== PPME1 – Protein phosphatase methylesterase 1 in Sus scrofa ==

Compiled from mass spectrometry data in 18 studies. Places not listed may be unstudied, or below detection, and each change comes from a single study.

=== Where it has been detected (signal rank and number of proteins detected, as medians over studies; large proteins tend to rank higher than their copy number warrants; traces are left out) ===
- heart  no. 260 of 2400 (1 study)
- caudate nucleus  no. 950 of 5100 (1 study)
- cerebral cortex  no. 990 of 4600 (1 study)
- artery  no. 690 of 2100 (1 study)
- pancreas  no. 1300 of 6500 (2 studies, 1300 to 1400)
- heart left ventricle  no. 1000 of 3500 (1 study)
- IPEC-J2 cells  no. 840 of 2000 (1 study)
- IPEC-J2 cells (Sus scrofa with Salmonella enterica)  no. 860 of 2100 (1 study)
- granulosa cells  no. 1400 of 4300 (1 study)
- left ventricle  no. 1500 of 5000 (1 study)
- endometrium  no. 1600 of 5100 (1 study)
- skeletal muscle  no. 1300 of 3000 (1 study)
- right ventricle  no. 1700 of 5000 (1 study)
- left atrium  no. 1800 of 5200 (1 study)
- lung  no. 2000 of 6100 (1 study)
- right atrium  no. 2000 of 5200 (1 study)
- pancreatic ductal organoids  no. 2700 of 8300 (1 study)
- liver  no. 2300 of 5600 (1 study)
- anterior pituitary cells  no. 2800 of 6400 (1 study)
- lung  no. 2400 of 4600 (1 study)
- kidney  no. 2200 of 3300 (1 study)
- longissimus dorsi muscle  no. 2700 of 5100 (1 study)

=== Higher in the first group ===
- 6 months vs 0 months old, large-body Lijiang pigs — longissimus dorsi muscle of large-body Lijiang pigs — 2x (n=3)
- 6 months vs 0 months old, small-body Lijiang pigs — longissimus dorsi muscle of small-body Lijiang pigs — 2.1x (n=3)